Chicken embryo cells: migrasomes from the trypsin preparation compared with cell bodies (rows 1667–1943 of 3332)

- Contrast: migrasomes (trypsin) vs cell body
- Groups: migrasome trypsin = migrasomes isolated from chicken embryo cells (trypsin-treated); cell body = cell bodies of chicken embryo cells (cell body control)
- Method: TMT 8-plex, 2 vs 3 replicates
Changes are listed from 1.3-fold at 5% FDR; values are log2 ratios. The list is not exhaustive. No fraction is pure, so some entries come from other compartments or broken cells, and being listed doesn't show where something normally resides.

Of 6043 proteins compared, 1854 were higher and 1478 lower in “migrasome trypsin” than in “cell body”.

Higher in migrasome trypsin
gene,protein name,log2 ratio,same direction in
TAPBPL,Uncharacterized protein,+1.1,2/2
MSRB3,Peptide-methionine (R)-S-oxide reductase,+1.1,2/2
EDEM2,"alpha-1,2-Mannosidase",+1.1,2/2
LOC419409,Uncharacterized protein,+1.1,2/2
RHBDF2,Rhomboid domain-containing protein,+1.1,2/2
KDELC2,CAP10 domain-containing protein,+1.1,2/2
POGLUT1,CAP10 domain-containing protein,+1.1,2/2
ATP5O,ATP synthase peripheral stalk subunit OSCP,+1.1,2/2
ADHFE1,Alcohol dehydrogenase iron-containing protein 1,+1.1,2/2
PSEN1,Presenilin-1,+1.1,2/2
NIPSNAP3A,Uncharacterized protein,+1.1,2/2
C9H3orf58,PIP49_C domain-containing protein,+1.1,2/2
TMEM62,Metallophos domain-containing protein,+1.1,2/2
GALNT10,Polypeptide N-acetylgalactosaminyltransferase,+1.1,2/2
PMPCB,,+1.1,2/2
COX7C,Cytochrome c oxidase polypeptide VIIc,+1.1,2/2
ABCC3,Uncharacterized protein,+1.1,2/2
EPHB1,Receptor protein-tyrosine kinase,+1.1,2/2
TCIRG1,V-type proton ATPase subunit a,+1.1,2/2
SLC25A20,Uncharacterized protein,+1.1,2/2
TMEM131,Uncharacterized protein,+1.1,2/2
ISCU,NifU_N domain-containing protein,+1.1,2/2
MPC1L,Mitochondrial pyruvate carrier,+1.1,2/2
TRAP1,Uncharacterized protein,+1.1,2/2
A0A3Q2TXZ7,Collagen IV NC1 domain-containing protein,+1.1,2/2
ALG3,"Dol-P-Man:Man(5)GlcNAc(2)-PP-Dol alpha-1,3-mannosyltransferase",+1.1,2/2
ALG1,Glycos_transf_1 domain-containing protein,+1.1,2/2
ACOX3,Acyl-coenzyme A oxidase,+1.1,2/2
TMCO3,Na_H_Exchanger domain-containing protein,+1.1,2/2
LOC107049496,Uncharacterized protein,+1.1,2/2
SLC38A10,Aa_trans domain-containing protein,+1.1,2/2
E1C6J6,Uncharacterized protein,+1.1,2/2
TIE1,Receptor protein-tyrosine kinase,+1.1,2/2
TMEM214,Uncharacterized protein,+1.1,2/2
SARAF,Store-operated calcium entry-associated regulatory factor,+1.1,2/2
ACP2,Uncharacterized protein,+1.1,2/2
KIAA0319L,PKD domain-containing protein,+1.1,2/2
MARCH5,RING-CH-type domain-containing protein,+1.1,2/2
GALNT2,Polypeptide N-acetylgalactosaminyltransferase,+1.1,2/2
MRPL3,Uncharacterized protein,+1.1,2/2
FAM234A,Uncharacterized protein,+1.1,2/2
LRRC8C,Pannexin_like domain-containing protein,+1.1,2/2
HSDL1,Hydroxysteroid dehydrogenase-like protein 1,+1.1,2/2
LRPPRC,Uncharacterized protein,+1.1,2/2
RP2,Protein XRP2,+1.1,2/2
KIAA1324L,Uncharacterized protein,+1.1,2/2
COX7B,Uncharacterized protein,+1.1,2/2
P02752,Riboflavin-binding protein,+1.1,2/2
MRPL28,"39S ribosomal protein L28, mitochondrial",+1.1,2/2
KIAA0922,TMEM131_like domain-containing protein,+1.1,2/2
ALB,Albumin,+1.1,2/2
NADB-LER5,NADB-LER5,+1.1,2/2
LBP,Lipopolysaccharide-binding protein,+1.1,2/2
MRPS5,S5 DRBM domain-containing protein,+1.1,2/2
LRP2,Uncharacterized protein,+1.1,2/2
B4GALT2,Uncharacterized protein,+1.1,2/2
ERAP1,Aminopeptidase,+1.1,2/2
XPNPEP3,AMP_N domain-containing protein,+1.1,2/2
RBM46,Uncharacterized protein,+1.1,2/2
SLC25A46,Mitochondrial outer membrane protein SLC25A46,+1.1,2/2
GALNT16,Polypeptide N-acetylgalactosaminyltransferase,+1.1,2/2
MRPL22,"39S ribosomal protein L22, mitochondrial",+1.1,2/2
SLC30A1,Solute carrier family 30 member 1,+1.1,2/2
PHEX,Uncharacterized protein,+1.1,2/2
FUT8,"Alpha-(1,6)-fucosyltransferase",+1.1,2/2
MTCH1,Uncharacterized protein,+1.1,2/2
MRPS30,Uncharacterized protein,+1.1,2/2
TMED7,GOLD domain-containing protein,+1.1,2/2
ACO2,"Aconitate hydratase, mitochondrial",+1.1,2/2
NME3,Nucleoside diphosphate kinase,+1.1,2/2
SLC7A1,AA_permease_C domain-containing protein,+1.1,2/2
DYSF,Uncharacterized protein,+1.1,2/2
KRAS,Uncharacterized protein,+1.1,2/2
CTSH,Uncharacterized protein,+1.1,2/2
LOC107054488,Uncharacterized protein,+1.1,2/2
SSBP1,Uncharacterized protein,+1.1,2/2
BCKDHB,Transket_pyr domain-containing protein,+1.1,2/2
EPHB2,Receptor protein-tyrosine kinase,+1.1,2/2
MMP23A,Uncharacterized protein,+1.1,2/2
CPQ,Carboxypeptidase Q,+1.1,2/2
MRPL32,Uncharacterized protein,+1.1,2/2
BG8,Ig-like domain-containing protein,+1.1,2/2
A0A3Q2UF81,Serine protease 35,+1.1,2/2
NIPSNAP2,NIPSNAP domain-containing protein,+1.1,2/2
GALNT18,Polypeptide N-acetylgalactosaminyltransferase,+1.1,2/2
A0A3Q2U3S6,Protoporphyrinogen oxidase,+1.1,2/2
ITGA8,Integrin alpha-8,+1.1,2/2
DARS2,AA_TRNA_LIGASE_II domain-containing protein,+1.1,2/2
MTHFD1L,Formyltetrahydrofolate synthetase,+1.1,2/2
GAAGSD,P-type domain-containing protein,+1.1,2/2
RALA,Small monomeric GTPase,+1.1,2/2
WFS1,Uncharacterized protein,+1.1,2/2
APLNR,Apelin receptor 1,+1.1,2/2
MDH2,Malate dehydrogenase,+1.1,2/2
ADGRL3,Uncharacterized protein,+1.1,2/2
SCOC,Uncharacterized protein,+1.1,2/2
MRPS9,Uncharacterized protein,+1.1,2/2
ATP8B1,Phospholipid-transporting ATPase,+1.1,2/2
GLB1L2,Beta-galactosidase,+1.1,2/2
CLSTN1,Uncharacterized protein,+1.1,2/2
CR1L,Uncharacterized protein,+1.1,2/2
MARCKS,Myristoylated alanine-rich C-kinase substrate,+1.1,2/2
MRPL47,Uncharacterized protein,+1.1,2/2
NDUFB7,Complex I-B18,+1.1,2/2
DECR1,Uncharacterized protein,+1.1,2/2
IDH2,Isocitrate dehydrogenase,+1.1,2/2
SLC22A16,MFS domain-containing protein,+1.1,2/2
TXNDC15,Thioredoxin domain-containing protein,+1.1,2/2
QSOX2,Sulfhydryl oxidase,+1.1,2/2
A0A3Q2UDF5,Uncharacterized protein,+1.1,2/2
RAP2A,Small monomeric GTPase,+1.1,2/2
ENTPD8L,Uncharacterized protein,+1.1,2/2
PTPRC,Protein-tyrosine-phosphatase,+1.1,2/2
MATN2,Uncharacterized protein,+1.1,2/2
CHPF,Hexosyltransferase,+1.1,2/2
SLC25A39,Uncharacterized protein,+1.1,2/2
IDH3A,Isocitrate dehydrogenase,+1.1,2/2
PDHB,Pyruvate dehydrogenase E1 component subunit beta,+1.1,2/2
CD109,Uncharacterized protein,+1.1,2/2
ATP8A1,Phospholipid-transporting ATPase,+1.1,2/2
TPCN2,Uncharacterized protein,+1.1,2/2
FMNL1,Uncharacterized protein,+1.1,2/2
LETM1,Leucine zipper-EF-hand-containing transmembrane protein 1,+1.1,2/2
APOC3,Apolipoprotein C-III,+1.1,2/2
MRPS2,Uncharacterized protein,+1.1,2/2
AFG3L2,AAA domain-containing protein,+1.1,2/2
LOC101750690,Tryptophanyl-tRNA synthetase,+1.0,2/2
ST3GAL6,Uncharacterized protein,+1.0,2/2
LYRM7,Uncharacterized protein,+1.0,2/2
C18H17orf62,Essential for reactive oxygen species protein,+1.0,2/2
GDPD5,Glycerophosphodiester phosphodiesterase domain-containing protein 5,+1.0,2/2
ERAL1,ERA-like protein 1,+1.0,2/2
SDHC,"Succinate dehydrogenase cytochrome b560 subunit, mitochondrial",+1.0,2/2
TIMM21,"TIM21-like protein, mitochondrial",+1.0,2/2
C1QBP,"Complement component 1 Q subcomponent-binding protein, mitochondrial",+1.0,2/2
IGFBP7,Uncharacterized protein,+1.0,2/2
ERBB2,Receptor protein-tyrosine kinase,+1.0,2/2
DMD,Dystrophin,+1.0,2/2
FBN2,Uncharacterized protein,+1.0,2/2

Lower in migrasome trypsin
symbol,name,log2 ratio,same direction in
DDX42,RNA helicase,-0.8,2/2
STK38L,Uncharacterized protein,-0.8,2/2
PDXDC1,Uncharacterized protein,-0.8,2/2
PPP4R2,Serine/threonine-protein phosphatase 4 regulatory subunit 2,-0.8,2/2
PUDP,Uncharacterized protein,-0.8,2/2
NUTF2,NTF2 domain-containing protein,-0.8,2/2
NT5C3A,Cytosolic 5'-nucleotidase 3A,-0.8,2/2
XRCC5,X-ray repair cross-complementing protein 5,-0.8,2/2
CSDE1,Uncharacterized protein,-0.8,2/2
MAP7,Ensconsin,-0.8,2/2
RNF20,E3 ubiquitin protein ligase,-0.8,2/2
CSNK1D,Protein kinase domain-containing protein,-0.8,2/2
RUFY3,Uncharacterized protein,-0.8,2/2
TOP1,DNA topoisomerase I,-0.8,2/2
CRNKL1,Uncharacterized protein,-0.8,2/2
BCAR1,SH3 domain-containing protein,-0.8,2/2
ZNF143,Uncharacterized protein,-0.8,2/2
HN1,Hematological and neurological expressed 1,-0.8,2/2
SEC24B,Uncharacterized protein,-0.7,2/2
P32882,Tubulin beta-2 chain,-0.7,2/2
LYPLA2,Abhydrolase_2 domain-containing protein,-0.7,2/2
RBBP7,Histone-binding protein RBBP7,-0.7,2/2
SMAP1,Arf-GAP domain-containing protein,-0.7,2/2
SURF2,Uncharacterized protein,-0.7,2/2
SBDS,Ribosome maturation protein SBDS,-0.7,2/2
BRDT,Uncharacterized protein,-0.7,2/2
DIS3,Uncharacterized protein,-0.7,2/2
DDI2,Uncharacterized protein,-0.7,2/2
GCC1,GRIP domain-containing protein,-0.7,2/2
SELENBP1L3,Methanethiol oxidase,-0.7,2/2
NOL10,Nucleolar protein 10,-0.7,2/2
LTV1,Protein LTV1 homolog,-0.7,2/2
NOP2,SAM_MT_RSMB_NOP domain-containing protein,-0.7,2/2
C8H1orf123,CXXC motif containing zinc binding protein,-0.7,2/2
UBR2,E3 ubiquitin-protein ligase,-0.7,2/2
CDK5,Protein kinase domain-containing protein,-0.7,2/2
IGSF9,Calponin-homology (CH) domain-containing protein,-0.7,2/2
NUDC,Nuclear migration protein nudC,-0.7,2/2
MVD,Diphosphomevalonate decarboxylase,-0.7,2/2
PTPN12,Uncharacterized protein,-0.7,2/2
DTD1,D-aminoacyl-tRNA deacylase,-0.7,2/2
LCMT1,[Phosphatase 2A protein]-leucine-carboxy methyltransferase 1,-0.7,2/2
A0A3Q2U8W3,TNase-like domain-containing protein,-0.7,2/2
CLIP1,CAP-Gly domain-containing linker protein 1,-0.7,2/2
SRA1,SRA1 domain-containing protein,-0.7,2/2
PROSC,Pyridoxal phosphate homeostasis protein,-0.7,2/2
TSNARE1,t-SNARE coiled-coil homology domain-containing protein,-0.7,2/2
PTGES3,Prostaglandin E synthase 3,-0.7,2/2
UBE2Q1,UBC core domain-containing protein,-0.7,2/2
CBR3,Uncharacterized protein,-0.7,2/2
DDX47,RNA helicase,-0.7,2/2
A0A1L1RMI5,Death inducer-obliterator 1,-0.7,2/2
PAK1,Non-specific serine/threonine protein kinase,-0.7,2/2
NGEF,Uncharacterized protein,-0.7,2/2
TNRC6B,Uncharacterized protein,-0.7,2/2
SULT1E1,Sulfotransferase,-0.7,2/2
PDE8A,Phosphodiesterase,-0.7,2/2
GPALPP1,GPALPP motifs-containing protein 1,-0.7,2/2
LOC107050551,Protein kinase domain-containing protein,-0.7,2/2
CTPS1,CTP synthase,-0.7,2/2
ADK,Adenosine kinase,-0.7,2/2
WDR82,WD repeat-containing protein 82,-0.7,2/2
NASP,TPR_REGION domain-containing protein,-0.7,2/2
A0A3Q2UQ22,DNA-directed RNA polymerase subunit,-0.7,2/2
USP14,Ubiquitin carboxyl-terminal hydrolase,-0.7,2/2
CTTN,SH3 domain-containing protein,-0.7,2/2
TOM1,Target of Myb protein 1,-0.7,2/2
AKR1A1,Aldo-keto reductase family 1 member A1,-0.7,2/2
EIF3A,Eukaryotic translation initiation factor 3 subunit A,-0.7,2/2
SCFD1,Uncharacterized protein,-0.7,2/2
LEO1,RNA polymerase-associated protein LEO1,-0.7,2/2
RANBP1,RanBD1 domain-containing protein,-0.7,2/2
BHMT2,Hcy-binding domain-containing protein,-0.7,2/2
FOXO3,Forkhead box O3,-0.7,2/2
MTDH,Uncharacterized protein,-0.7,2/2
FNBP1,Uncharacterized protein,-0.7,2/2
PNAT3,Arylamine N-acetyltransferase,-0.7,2/2
PHF2,Uncharacterized protein,-0.7,2/2
CSTF3,Suf domain-containing protein,-0.7,2/2
NXT2,NTF2-related export protein 2,-0.7,2/2
RAN,GTP-binding nuclear protein Ran,-0.7,2/2
GTF2B,General transcription factor TFIIB,-0.7,2/2
NUBP1,Cytosolic Fe-S cluster assembly factor NUBP1,-0.7,2/2
CXCL8,Interleukin-8,-0.7,2/2
DNAJC17,J domain-containing protein,-0.7,2/2
MTA2,Uncharacterized protein,-0.7,2/2
NUP37,WD_REPEATS_REGION domain-containing protein,-0.7,2/2
RPS19,Uncharacterized protein,-0.7,2/2
LRRFIP2,Uncharacterized protein,-0.7,2/2
Q08393,Glutathione S-transferase,-0.7,2/2
A0A3Q2TWG2,Helicase C-terminal domain-containing protein,-0.7,2/2
OXSR1,Non-specific serine/threonine protein kinase,-0.7,2/2
PRDX6,Peroxiredoxin-6,-0.7,2/2
CHMP2B,Charged multivesicular body protein 2b,-0.7,2/2
DNAJC9,J domain-containing protein,-0.7,2/2
BOP1,Ribosome biogenesis protein BOP1,-0.7,2/2
PPWD1,Uncharacterized protein,-0.7,2/2
UTP18,WD_REPEATS_REGION domain-containing protein,-0.7,2/2
GOSR1,Golgi SNAP receptor complex member 1,-0.7,2/2
TWF2,Twinfilin-2,-0.7,2/2
NUP85,Nuclear pore complex protein Nup85,-0.7,2/2
LOC107056305,DNA-directed RNA polymerase,-0.7,2/2
OLA1,Obg-like ATPase 1,-0.7,2/2
DERA,2-deoxy-D-ribose 5-phosphate aldolase,-0.7,2/2
MVB12A,Multivesicular body subunit 12A,-0.7,2/2
OSBPL1A,Oxysterol-binding protein,-0.7,2/2
PGLS,6-phosphogluconolactonase,-0.7,2/2
UBE2M,UBC core domain-containing protein,-0.7,2/2
AP3S1,Clat_adaptor_s domain-containing protein,-0.7,2/2
FBXO21,YccV-like domain-containing protein,-0.7,2/2
PDLIM1,Uncharacterized protein,-0.7,2/2
IGF2BP3,Insulin-like growth factor 2 mRNA-binding protein 3,-0.7,2/2
ACOT7,Uncharacterized protein,-0.7,2/2
FADD,Uncharacterized protein,-0.7,2/2
PRDX1,Peroxiredoxin-1,-0.7,2/2
QRICH1,DUF3504 domain-containing protein,-0.7,2/2
SCIN,Adseverin,-0.7,2/2
SAP30,Uncharacterized protein,-0.7,2/2
SMAP2,Stromal membrane-associated protein 2,-0.7,2/2
RBM15B,Uncharacterized protein,-0.7,2/2
LOC100857858,Tubulin alpha chain,-0.7,2/2
PTPN6,Tyrosine-protein phosphatase non-receptor type,-0.7,2/2
YBX1,Y-box-binding protein 1,-0.7,2/2
DIAPH2,Uncharacterized protein,-0.7,2/2
USP5,Ubiquitin carboxyl-terminal hydrolase,-0.7,2/2
ELL,Uncharacterized protein,-0.7,2/2
GOLGB1,Uncharacterized protein,-0.7,2/2
GSK3A,Glycogen synthase kinase-3 beta,-0.7,2/2
NUP107,Nuclear pore complex protein,-0.7,2/2
SMG6,Bms1-type G domain-containing protein,-0.7,2/2
BLOC1S5,Biogenesis of lysosome-related organelles complex 1 subunit 5,-0.7,2/2
XYLB,Xylulose kinase,-0.7,2/2
FEN1,Flap endonuclease 1,-0.7,2/2
GATD3AL2,Uncharacterized protein,-0.7,2/2
LOC424109,Uncharacterized protein,-0.7,2/2
SH3KBP1,Uncharacterized protein,-0.7,2/2
HSPA4L,Uncharacterized protein,-0.7,2/2
AP3D1,AP-3 complex subunit delta,-0.7,2/2